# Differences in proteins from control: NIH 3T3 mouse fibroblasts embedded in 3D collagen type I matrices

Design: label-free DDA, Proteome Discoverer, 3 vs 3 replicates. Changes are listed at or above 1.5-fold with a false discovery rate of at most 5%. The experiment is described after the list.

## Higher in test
Ube2j1, Ubiquitin-conjugating enzyme E2 J1; 11-fold, 3/3 agree, q=0.006
Fmod, Fibromodulin; 5.2-fold, 3/3 agree, q=0.02
Dcn, Decorin; 2.7-fold, 3/3 agree, q=0.009
Col6a1, Collagen alpha-1(VI) chain; 2.4-fold, 3/3 agree, q=0.02
Anxa8, Annexin A8; 2-fold, 3/3 agree, q=0.04
Col6a2, Collagen alpha-2(VI) chain; 1.8-fold, 3/3 agree, q=0.006
Palld, Palladin; 1.6-fold, 3/3 agree, q=0.04

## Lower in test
Kif1c, Kinesin-like protein KIF1C; 5.9-fold, 3/3 agree, q=0.04
Cic, Protein capicua homolog; 4.5-fold, 3/3 agree, q=0.04
Rbms2, RNA-binding motif, single-stranded-interacting protein 2; 3.2-fold, 3/3 agree, q=0.03

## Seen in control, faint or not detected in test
Cdk18, Cyclin-dependent kinase 18; 3/3 replicates

The comparison: stiff vs soft collagen matrix, both in anoxia. NIH 3T3 mouse fibroblasts embedded in dense (stiff) or sparse (soft) collagen type I gels were cultured without oxygen. The comparison asks how matrix mechanics changes the fibroblast proteome when oxygen is absent.

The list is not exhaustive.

Small leucine-rich proteoglycans (fibromodulin, decorin), collagen VI chains, annexin A8 and the actin cross-linker palladin are higher in stiff matrix, which points to a more matrix-productive, contractile fibroblast state. Capicua and KIF1C are lower.